H671_1g1705 (Drebrin-like protein), Cricetulus griseus

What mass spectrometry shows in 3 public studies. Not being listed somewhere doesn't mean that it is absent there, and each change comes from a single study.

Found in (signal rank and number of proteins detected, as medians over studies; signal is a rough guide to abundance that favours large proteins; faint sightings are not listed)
- CHO cells; no. 500 of 1100 (1 study)
- V79 cells; no. 1100 of 2200 (1 study)

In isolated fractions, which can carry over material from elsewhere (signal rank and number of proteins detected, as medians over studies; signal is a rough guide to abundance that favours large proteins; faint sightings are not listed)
- CHO-K1 cells, microvesicles; no. 69 of 300 (1 study)

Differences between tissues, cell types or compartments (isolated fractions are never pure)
- small extracellular vesicles vs microvesicles, logarithmic phase [Cricetulus griseus CHO-K1 cells]: quantified only in MV log phase (n=2)
- small extracellular vesicles vs microvesicles, late death phase [Cricetulus griseus CHO-K1 cells]: quantified only in MV late death (n=2)
- small extracellular vesicles vs soluble host cell protein, late death phase [Cricetulus griseus CHO-K1 cells]: quantified only in HCP late death (n=2)